# VDAC2 – Mitochondrial outer membrane protein porin 2, Oryza sativa [Q6L5I5]

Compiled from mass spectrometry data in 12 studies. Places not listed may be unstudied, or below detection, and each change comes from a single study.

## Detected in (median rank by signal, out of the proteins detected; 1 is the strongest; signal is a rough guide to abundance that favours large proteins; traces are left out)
• cultured cells	rank 20 of 1900 (1 study)
• leaf	rank 120 of 2900 (7 studies, 74 to 990)
• shoot	rank 160 of 4300 (1 study)
• shoot (Oryza sativa with Rhizoctonia solani)	rank 160 of 4300 (1 study)
• leaf (Oryza sativa with Magnaporthe oryzae)	rank 130 of 2300 (1 study)
• seed	rank 240 of 6000 (1 study)
• leaf (Oryza sativa with Schizotetranychus oryzae)	rank 88 of 510 (1 study)
• seedling	rank 340 of 4200 (1 study)

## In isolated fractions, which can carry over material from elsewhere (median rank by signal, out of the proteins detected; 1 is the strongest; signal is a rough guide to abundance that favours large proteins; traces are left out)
• shoot, extracellular vesicles (Oryza sativa with Rhizoctonia solani)	rank 120 of 3300 (1 study)
• chloroplasts, membranes	rank 54 of 440 (1 study)
• shoot, extracellular vesicles	rank 260 of 3900 (1 study)
• mature grain, starch granules	rank 360 of 1200 (1 study)

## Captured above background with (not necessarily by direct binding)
• pull-down from GPX1-overexpressing line vs wild type — pull-downs from native extracts of 2-week-old rice seedlings — 3.4x (n=3)

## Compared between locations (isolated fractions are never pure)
• seed vs leaf — Oryza sativa — 1.5x lower (n=3)